Mus musculus MKIAA0034 protein (mKIAA0034) [Q80U89]

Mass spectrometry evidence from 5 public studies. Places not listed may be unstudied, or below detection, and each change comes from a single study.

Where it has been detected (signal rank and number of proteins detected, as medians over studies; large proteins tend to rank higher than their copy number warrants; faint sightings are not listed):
thalamus	#7 of 8800 (1 study)
B cells	#24 of 7500 (1 study)
AML12 cells	#33 of 4100 (1 study)
anterior presomitic mesoderm	#85 of 7800 (1 study)
posterior presomitic mesoderm	#86 of 7800 (1 study)
somites	#99 of 7800 (1 study)
muscle	#210 of 3500 (1 study)

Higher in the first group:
splenic CD23+ B cells from mice, purified and stimulated in vitro | TLR9 ligand added vs none, in wild-type B cells stimulated with anti-IgM and anti-CD40 | 1.4× (n=4)
splenic CD23+ B cells from mice, purified and stimulated in vitro | TLR9 ligand added vs none, in Rock1 knockout B cells stimulated with anti-IgM and anti-CD40 | 1.4× (n=4)